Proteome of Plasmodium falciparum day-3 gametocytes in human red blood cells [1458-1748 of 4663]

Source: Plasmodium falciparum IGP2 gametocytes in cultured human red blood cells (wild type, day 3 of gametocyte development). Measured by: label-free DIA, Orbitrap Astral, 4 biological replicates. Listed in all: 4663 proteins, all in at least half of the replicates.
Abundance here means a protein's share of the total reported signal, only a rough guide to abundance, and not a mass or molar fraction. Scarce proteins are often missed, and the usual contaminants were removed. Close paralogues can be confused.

1458. PF3D7_0931400 PUB domain-containing protein, putative	110 ppm
1459. PF3D7_1358000 Patatin-like phospholipase, putative	110 ppm
1460. PF3D7_0904100 AP-4 complex subunit epsilon, putative	110 ppm
1461. PF3D7_1216200 Glycerol-3-phosphate dehydrogenase [NAD(+)]	110 ppm
1462. PF3D7_1021700 Uncharacterized protein	110 ppm
1463. PF3D7_1207100 Small subunit rRNA processing factor, putative	110 ppm
1464. PF3D7_1357900 Pyrroline-5-carboxylate reductase, putative	110 ppm
1465. PF3D7_0504000 Cation transporting P-ATPase	110 ppm
1466. PF3D7_0402400 Uncharacterized protein	110 ppm
1467. PF3D7_0602100 ATP-dependent RNA helicase, putative	110 ppm
1468. PF3D7_1025800 Uncharacterized protein	110 ppm
1469. PF3D7_1108500 Succinate--CoA ligase [ADP-forming] subunit alpha, mitochondrial	110 ppm
1470. PF3D7_0302100 non-specific serine/threonine protein kinase	110 ppm
1471. PF3D7_0506900 Rhomboid-like protease	110 ppm
1472. PF3D7_1248600 GPI transamidase component PIG-S	110 ppm
1473. DDX31 ATP-dependent DNA helicase DDX31	110 ppm
1474. PF3D7_1458900 Golgi apparatus membrane protein TVP23 homolog	110 ppm
1475. PF3D7_0302700 CDGSH iron-sulfur domain-containing protein, putative	110 ppm
1476. PF3D7_1103600 Actin-like protein, putative	110 ppm
1477. PF3D7_0714200 Uncharacterized protein	110 ppm
1478. RBM22 Pre-mRNA-splicing factor RBM22 homolog	110 ppm
1479. PF3D7_1438500 Cleavage and polyadenylation specificity factor subunit 3, putative	110 ppm
1480. TCTP Translationally-controlled tumor protein homolog	110 ppm
1481. PF3D7_1244800 Translation machinery-associated protein 46, putative	110 ppm
1482. PF3D7_1331700 glutamine--tRNA ligase	110 ppm
1483. PF3D7_0610800 transketolase	110 ppm
1484. PF3D7_1432500 RNA methyltransferase, putative	110 ppm
1485. PF3D7_0627400 Mitochondrial import inner membrane translocase subunit TIM22	110 ppm
1486. PF3D7_0307300 Microtubule-associated protein RP/EB family, putative	110 ppm
1487. UCH54 Ubiquitin carboxyl-terminal hydrolase UCH54	110 ppm
1488. PF3D7_1218200 Symplekin C-terminal domain-containing protein	110 ppm
1489. PF3D7_0319500 RNA-binding protein, putative	110 ppm
1490. PF3D7_1203400 Major facilitator superfamily domain-containing protein, putative	110 ppm
1491. PF3D7_1124100 BEACH domain-containing protein, putative	110 ppm
1492. PF3D7_1249300 Protein phosphatase PPM4, putative	110 ppm
1493. PF3D7_0628600 DNA methyltransferase 1-associated protein 1, putative	110 ppm
1494. PF3D7_1226400 Mic1 domain-containing protein	110 ppm
1495. PF3D7_0404300 RanBD1 domain-containing protein	110 ppm
1496. PF3D7_1037700 Enhancer of rudimentary homolog	110 ppm
1497. PF3D7_1324600 Uncharacterized protein	110 ppm
1498. PF3D7_0708100 DNA-directed RNA polymerases I, II, and III subunit RPABC5	110 ppm
1499. PF3D7_0730200 AP complex subunit beta	110 ppm
1500. PF3D7_1108800 Uncharacterized protein	110 ppm
1501. PF3D7_1346600 DUF6827 domain-containing protein	110 ppm
1502. PF3D7_0522900 Zinc finger protein, putative	110 ppm
1503. PF3D7_1423800 Vacuolar protein sorting-associated protein 3, putative	110 ppm
1504. PF3D7_0613700 Syntaxin-binding protein, putative	110 ppm
1505. PF3D7_0613300 Rhoptry protein ROP14	110 ppm
1506. PF3D7_0606900 Glutaredoxin-like protein	110 ppm
1507. PF3D7_0620700 DnaJ protein, putative	110 ppm
1508. PF3D7_1234100 Bromodomain protein, putative	110 ppm
1509. PF3D7_1402700 U2 snRNP-associated SURP motif-containing protein, putative	110 ppm
1510. PF3D7_1355700 protein-serine/threonine phosphatase	110 ppm
1511. PF3D7_1128600 CCR4-NOT transcription complex subunit 2, putative	110 ppm
1512. PF3D7_1425400 DEAD/DEAH box helicase, putative	110 ppm
1513. PF3D7_0615700 RNA and export factor binding protein, putative	110 ppm
1514. ZIPCO Putative metal ion transporter ZIPCO	110 ppm
1515. PF3D7_1134500 GPI inositol-deacylase	110 ppm
1516. PF3D7_0723400 Uncharacterized protein	110 ppm
1517. PF3D7_1117900 Uncharacterized protein	110 ppm
1518. MAL7P1.13 Uncharacterized protein	110 ppm
1519. PF3D7_0503200 ATPase AAA-type core domain-containing protein	110 ppm
1520. PF3D7_1250700 Transcription initiation factor IIA subunit 2, putative	110 ppm
1521. PF3D7_0309800 YTH domain-containing protein, putative	110 ppm
1522. PF3D7_0916000 Major facilitator superfamily domain-containing protein, putative	110 ppm
1523. PF3D7_0110500 Bromodomain protein, putative	110 ppm
1524. PF3D7_1417200 NOT family protein, putative	110 ppm
1525. PF3D7_0809900 JmjC domain-containing protein, putative	110 ppm
1526. PF3D7_0928000.1 Cytochrome c oxidase subunit 6B, putative	110 ppm
1527. PF3D7_1329300 Chromatin assembly factor 1 subunit B, putative	100 ppm
1528. PF3D7_1146000 Ribosome assembly protein 4, putative	100 ppm
1529. PF3D7_1126500 WD repeat-containing protein, putative	100 ppm
1530. PF3D7_0710800 Protein transport protein USE1, putative	100 ppm
1531. PFC0810c Uncharacterized protein PFC0810c	100 ppm
1532. PF3D7_1234400 Microgamete surface protein MiGS, putative	100 ppm
1533. PF3D7_0719300 Actin-related protein, putative	100 ppm
1534. PF3D7_1114200 GTPase-activating protein, putative	100 ppm
1535. PF3D7_1349500 Uncharacterized protein	100 ppm
1536. PF3D7_0630300 DNA-directed DNA polymerase	100 ppm
1537. PF3D7_0922900 3-oxoacyl-[acyl-carrier-protein] reductase	100 ppm
1538. PF3D7_1125600 Uncharacterized protein	100 ppm
1539. PF3D7_0306700 ER membrane protein complex subunit 5, putative	100 ppm
1540. PF3D7_1454000 RNA-binding protein, putative	100 ppm
1541. PF3D7_1358200 Uncharacterized protein	100 ppm
1542. PF3D7_0931100 Nucleolar protein Nop52, putative	100 ppm
1543. PF3D7_0926100 Protein kinase, putative	100 ppm
1544. PF3D7_1233900 Sentrin-specific protease 1	100 ppm
1545. PF3D7_1476300 Plasmodium RESA N-terminal domain-containing protein	100 ppm
1546. PF3D7_1477500 Plasmodium RESA N-terminal domain-containing protein	100 ppm
1547. PF3D7_0520700 CDC73 domain-containing protein, putative	100 ppm
1548. PF3D7_1334500 MSP7-like protein	100 ppm
1549. PF3D7_0406700 Protein phosphatase 1 regulatory subunit 21 N-terminal domain-containing protein	100 ppm
1550. PF3D7_0909400 Exoribonuclease, putative	100 ppm
1551. PF3D7_1353400 Ran-binding protein, putative	100 ppm
1552. SODB Superoxide dismutase [Fe]	100 ppm
1553. PF3D7_0210700 Syntaxin, Qa-SNARE family	100 ppm
1554. PF3D7_0916500 Ubiquitin fusion degradation protein 1	100 ppm
1555. PF3D7_0935200 Vacuolar protein sorting-associated protein 33, putative	100 ppm
1556. PF3D7_0603200 Mitochondrial chaperone BCS1, putative	100 ppm
1557. PF3D7_0725300 WD repeat-containing protein	100 ppm
1558. PF3D7_0109300 Elongation of fatty acids protein	100 ppm
1559. PF3D7_1360400 Uncharacterized protein	100 ppm
1560. PF3D7_0505100 Trafficking protein particle complex subunit 8, putative	100 ppm
1561. PF3D7_1333600 U3 small nucleolar RNA-associated protein 4, putative	100 ppm
1562. PF3D7_1365500 Aminomethyltransferase, mitochondrial, putative	100 ppm
1563. PF3D7_0710700 Uncharacterized protein	100 ppm
1564. PF3D7_0104800 Novel putative transporter 1, putative	100 ppm
1565. PF3D7_0509000 Alpha-soluble NSF attachment protein, putative	100 ppm
1566. PF3D7_1451200 Uncharacterized protein	100 ppm
1567. PF3D7_1243600 Translation initiation factor SUI1, putative	100 ppm
1568. PF3D7_1450700 CWF21 domain-containing protein	100 ppm
1569. PF3D7_0802200	100 ppm
1570. PF3D7_1221900 Uncharacterized protein	100 ppm
1571. PF3D7_0801600 Uncharacterized protein	100 ppm
1572. PF3D7_0832600 Stevor	100 ppm
1573. PF3D7_1455700 Asparagine-rich protein	100 ppm
1574. PF3D7_1445600 RNA-binding protein, putative	100 ppm
1575. PF3D7_1443100 Uncharacterized protein	100 ppm
1576. PF3D7_1129300 Uncharacterized protein	100 ppm
1577. PF3D7_1230500 WD repeat-containing protein, putative	100 ppm
1578. PF14_0175 Protein PF3D7_1417600	100 ppm
1579. PF3D7_1461200 U3 small nucleolar ribonucleoprotein protein IMP3, putative	100 ppm
1580. PF3D7_1021500 ATP-dependent RNA helicase	100 ppm
1581. PF3D7_1239900 Vacuolar protein sorting-associated protein 16, putative	100 ppm
1582. PF3D7_1033400 Haloacid dehalogenase-like hydrolase	100 ppm
1583. PF3D7_1448600 SNARE protein, putative	100 ppm
1584. PF3D7_0309200 Aurora kinase	100 ppm
1585. PF3D7_0910900 DNA primase large subunit	100 ppm
1586. PF3D7_1315000 Uncharacterized protein	99 ppm
1587. PF3D7_0931800 Proteasome subunit beta type-6, putative	99 ppm
1588. PF3D7_0709300 Mediator of RNA polymerase II transcription subunit 14	99 ppm
1589. PF3D7_0617600 Stevor	99 ppm
1590. PF3D7_0917500 J domain-containing protein	99 ppm
1591. PF3D7_1310400 Uncharacterized protein	99 ppm
1592. PF3D7_1329600 Uncharacterized protein	99 ppm
1593. PF3D7_1333700 Histone H3-like centromeric protein CSE4	99 ppm
1594. PF3D7_0626400 CRAL/TRIO domain-containing protein, putative	98 ppm
1595. PF3D7_0722300 Ubiquitin carboxyl-terminal hydrolase, putative	98 ppm
1596. PF3D7_0910200 Uncharacterized protein	98 ppm
1597. PF3D7_0720200 P53 and DNA damage-regulated protein 1	98 ppm
1598. PF3D7_0919600 Dolichyl-diphosphooligosaccharide--protein glycosyltransferase 48 kDa subunit	98 ppm
1599. PF3D7_0815500 Uncharacterized protein	98 ppm
1600. PF3D7_0114100 Pfmc-2TM Maurer's cleft two transmembrane protein	98 ppm
1601. PF3D7_1029400 LEM3/CDC50 family protein, putative	98 ppm
1602. GluPho Bifunctional glucose-6-phosphate 1-dehydrogenase/6-phosphogluconolactonase	98 ppm
1603. PF3D7_1135400 Uncharacterized protein	98 ppm
1604. PF3D7_0810300 Protein phosphatase PPM5, putative	97 ppm
1605. PF3D7_1350900 AP2 domain transcription factor AP2-O4, putative	97 ppm
1606. PF3D7_1327700 Regulator of nonsense transcripts 3B, putative	97 ppm
1607. PF3D7_1427500 DNA mismatch repair protein MSH2, putative	97 ppm
1608. PF3D7_1451900 Ribosome biogenesis protein TSR1, putative	97 ppm
1609. PF3D7_1143300 DNA-directed RNA polymerases I and III subunit RPAC1, putative	97 ppm
1610. PF3D7_0700800 Pfmc-2TM Maurer's cleft two transmembrane protein	97 ppm
1611. PF3D7_1359000 Uncharacterized protein	97 ppm
1612. RPL37A Large ribosomal subunit protein eL43	97 ppm
1613. PF3D7_1414900 ATP-dependent protease, putative	97 ppm
1614. PF3D7_1119500 AP-4 complex subunit mu, putative	97 ppm
1615. PF3D7_0630600 Deubiquitinating enzyme MINDY-3/4 conserved domain-containing protein	97 ppm
1616. PF3D7_1143200 DnaJ protein, putative	97 ppm
1617. PF3D7_1326700 Uncharacterized protein	97 ppm
1618. PF3D7_1432800 HP12 protein homolog, putative	96 ppm
1619. PF3D7_1332000 Syntaxin, Qa-SNARE family	96 ppm
1620. PF3D7_1445000 Prolyl hydroxylase-like protein, putative	96 ppm
1621. PF3D7_1364000 Swt1-like HEPN domain-containing protein	96 ppm
1622. PF3D7_1422300 DnaJ protein, putative	96 ppm
1623. PF3D7_0319400 Kinesin-8, putative	96 ppm
1624. PF3D7_0513200 RSE1/DDB1/CPSF1 C-terminal domain-containing protein	96 ppm
1625. PF3D7_0820500 Protein transport protein YIF1, putative	96 ppm
1626. PF3D7_0903500 Nucleoporin NUP138, putative	95 ppm
1627. PF3D7_1251200 Coronin	95 ppm
1628. PF3D7_1408400 FANCJ-like helicase, putative	95 ppm
1629. PF3D7_0502700 Uncharacterized protein	95 ppm
1630. PF3D7_1221000 Histone-lysine N-methyltransferase, H3 lysine-4 specific	95 ppm
1631. PF3D7_0420100 Serine/threonine-protein kinase RIO2	95 ppm
1632. PF3D7_1477400 Uncharacterized protein	95 ppm
1633. M18AAP Aspartyl aminopeptidase	95 ppm
1634. PF3D7_1452300 Derlin	95 ppm
1635. tufA Elongation factor Tu, apicoplast	95 ppm
1636. PF3D7_0821600 Polyribonucleotide 5'-hydroxyl-kinase Clp1, putative	95 ppm
1637. PF3D7_0926700 Glutamine-dependent NAD(+) synthetase, putative	94 ppm
1638. PF3D7_0802800 Serine/threonine-protein phosphatase	94 ppm
1639. PF3D7_1244100 N-alpha-acetyltransferase 15, NatA auxiliary subunit, putative	94 ppm
1640. PF3D7_1142400 coproporphyrinogen oxidase	94 ppm
1641. PF3D7_1323300 N-alpha-acetyltransferase 40	94 ppm
1642. PF3D7_0501100.2 Heat shock protein 40, type II	94 ppm
1643. PF3D7_1240100 Early transcribed membrane protein 12	94 ppm
1644. PF3D7_1332700 ATP-dependent RNA helicase DBP8, putative	94 ppm
1645. PF3D7_0109400 Tubulin-specific chaperone A	94 ppm
1646. PF3D7_1147900 Peroxisome assembly protein 22, putative	94 ppm
1647. PF3D7_0105600 Uncharacterized protein	94 ppm
1648. PF3D7_0824800 Uncharacterized protein	94 ppm
1649. PF3D7_1008500 Protein GPR89, putative	94 ppm
1650. PF3D7_0810800 Hydroxymethyldihydropterin pyrophosphokinase-dihydropteroate synthase	94 ppm
1651. PF3D7_1111300 Protein transport protein BOS1, putative	94 ppm
1652. PF3D7_0112200 Multidrug resistance-associated protein 1	94 ppm
1653. PF3D7_1352800 Vacuolar fusion protein MON1, putative	93 ppm
1654. PF3D7_1144500 SUMO-activating enzyme subunit 1	93 ppm
1655. PF3D7_1439100 DEAD/DEAH box helicase, putative	93 ppm
1656. PF3D7_1229400 L-dopachrome isomerase	93 ppm
1657. PF3D7_1007800 Uncharacterized protein	93 ppm
1658. PF3D7_0207000 Merozoite surface protein 4	93 ppm
1659. PF3D7_1206800 Uncharacterized protein	93 ppm
1660. PF3D7_0933000 CSTF domain-containing protein, putative	93 ppm
1661. PF3D7_1472600 Protein disulfide-isomerase	93 ppm
1662. PF3D7_0202200 EMP1-trafficking protein	93 ppm
1663. PF3D7_1003100 Uncharacterized protein	93 ppm
1664. PF3D7_0622200 Threonylcarbamoyladenosine tRNA methylthiotransferase	93 ppm
1665. PF3D7_0725200 Mago nashi protein homologue, putative	93 ppm
1666. PF3D7_0506100 60S ribosomal subunit protein L24, putative	93 ppm
1667. PF3D7_0703900 Uncharacterized protein	93 ppm
1668. PF3D7_0413700 Lysine decarboxylase-like protein, putative	93 ppm
1669. INO1 Inositol-3-phosphate synthase 1	92 ppm
1670. PF3D7_1406000 RNA-binding protein 8A, putative	92 ppm
1671. PF3D7_0218400 ATP-dependent RNA helicase DDX47, putative	92 ppm
1672. PF3D7_0828300 Uncharacterized protein	92 ppm
1673. PF3D7_1213900 Translation initiation factor eIF2B subunit epsilon	92 ppm
1674. PFF0285c Probable DNA repair protein RAD50	92 ppm
1675. PF3D7_1309300 U4/U6 small nuclear ribonucleoprotein PRP3, putative	92 ppm
1676. PF3D7_0319700 ABC transporter I family member 1, putative	92 ppm
1677. PF3D7_1014900 Uncharacterized protein	92 ppm
1678. TRX3 Thioredoxin 3	92 ppm
1679. PF3D7_1326500 Uncharacterized protein	92 ppm
1680. PF3D7_0713400 GPCR-like receptor SR25	91 ppm
1681. PF3D7_1243000 Syntaxin, Qa-SNARE family	91 ppm
1682. PF3D7_0703000 Uncharacterized protein	91 ppm
1683. PF3D7_1410300 WD repeat-containing protein, putative	91 ppm
1684. PF3D7_0211800 asparagine--tRNA ligase	91 ppm
1685. PF3D7_0802300 Periodic tryptophan protein 2, putative	91 ppm
1686. PF3D7_0908100 Apicoplast integral membrane protein, putative	91 ppm
1687. PF3D7_0205100 Uncharacterized protein	91 ppm
1688. PF3D7_1343900 U4/U6 small nuclear ribonucleoprotein PRP4, putative	91 ppm
1689. PF3D7_1453900 Uncharacterized protein	91 ppm
1690. PF3D7_0526100 Uncharacterized protein	90 ppm
1691. PF3D7_0531400 Uncharacterized protein	90 ppm
1692. PF3D7_0526600 Uncharacterized protein	90 ppm
1693. PF3D7_1441700 Mitochondrial inner membrane protease ATP23, putative	90 ppm
1694. PF3D7_0419700 Apical merozoite protein	90 ppm
1695. PF3D7_0302900 Exportin-1, putative	90 ppm
1696. PF3D7_0303100 CLP1 P-loop domain-containing protein, putative	90 ppm
1697. PF3D7_0718100 Exported serine/threonine protein kinase	90 ppm
1698. PF13_0277 Uncharacterized protein PF13_0277	90 ppm
1699. PF3D7_1019000 Eukaryotic translation initiation factor subunit eIF2A, putative	90 ppm
1700. LSM1 U6 snRNA-associated Sm-like protein LSm1	90 ppm
1701. PF3D7_0922800 Uncharacterized protein	89 ppm
1702. PF3D7_0409200 DDB1- and CUL4-associated factor 13	89 ppm
1703. PF3D7_0721800 Uncharacterized protein	89 ppm
1704. PF3D7_1032700 Uncharacterized protein	89 ppm
1705. PF3D7_1448000 U3 small nucleolar RNA-associated protein 12, putative	89 ppm
1706. PF3D7_1337500 Uncharacterized protein	89 ppm
1707. MAL8P1.12 Uncharacterized protein MAL8P1.12	89 ppm
1708. PF3D7_1337000 Mitochondrial intermediate peptidase, putative	89 ppm
1709. PF3D7_0611700 60S ribosomal protein L39	89 ppm
1710. PF3D7_0704300 Uncharacterized protein	89 ppm
1711. PF3D7_1239000 HD superfamily phosphohydrolase protein, putative	89 ppm
1712. PFE0165w Cofilin/actin-depolymerizing factor homolog 1	88 ppm
1713. Sir2A NAD-dependent protein deacylase Sir2A	88 ppm
1714. LytB 4-hydroxy-3-methylbut-2-enyl diphosphate reductase, apicoplast	88 ppm
1715. PF3D7_1234600 Protein TOC75, putative	88 ppm
1716. PF3D7_1211200 Uncharacterized protein	88 ppm
1717. PF3D7_1208600 Mitochondrial import inner membrane translocase subunit	88 ppm
1718. PF3D7_1134200 Ribosomal RNA-processing protein 12-like conserved domain-containing protein	88 ppm
1719. PF3D7_0819100 BRIX domain, putative	88 ppm
1720. PF3D7_0934800 cAMP-dependent protein kinase catalytic subunit	88 ppm
1721. PF3D7_0906200 Uncharacterized protein	88 ppm
1722. PF3D7_1224500 Histone chaperone ASF1, putative	88 ppm
1723. PF3D7_0926200 Uncharacterized protein	88 ppm
1724. PF3D7_0717300 Transcription initiation factor IIE subunit alpha, putative	87 ppm
1725. PF3D7_1426700 Phosphoenolpyruvate carboxylase	87 ppm
1726. PF3D7_0813500 PUB domain-containing protein, putative	87 ppm
1727. PF3D7_1472100 Protein YIPF	87 ppm
1728. PF3D7_0731500 Erythrocyte binding antigen-175	87 ppm
1729. PF3D7_1012700 protein-serine/threonine phosphatase	87 ppm
1730. PF3D7_1328500 Alpha/beta-hydrolase, putative	87 ppm
1731. PF3D7_1433400 Zinc finger protein, putative	87 ppm
1732. PF3D7_1244200 General transcription factor IIH subunit 4	87 ppm
1733. PF3D7_1251400 Uncharacterized protein	87 ppm
1734. PF3D7_1357500 DNA helicase, putative	87 ppm
1735. PF3D7_0422900 Methyltransferase, putative	86 ppm
1736. PF3D7_0819000 Cleavage and polyadenylation specificity factor subunit 2	86 ppm
1737. PF3D7_1014800 EF-hand domain-containing protein	86 ppm
1738. PF3D7_1132600 Pre-mRNA-splicing factor 38	86 ppm
1739. PF3D7_0510500 DNA topoisomerase 1	86 ppm
1740. MSP9 Merozoite surface protein 9	86 ppm
1741. PF3D7_0502900 Mitochondrial import inner membrane translocase subunit	86 ppm
1742. PF3D7_1336200 Uncharacterized protein	86 ppm
1743. PF3D7_1329500 Uncharacterized protein	86 ppm
1744. PF3D7_1354900 Uncharacterized protein	86 ppm
1745. PF3D7_0505000 MMS19-like protein, putative	86 ppm
1746. PF3D7_0630900 ATP-dependent RNA helicase	86 ppm
1747. PF3D7_0930400.2 Zinc finger protein, putative	85 ppm
1748. PF3D7_1205700 hydroxyacylglutathione hydrolase	85 ppm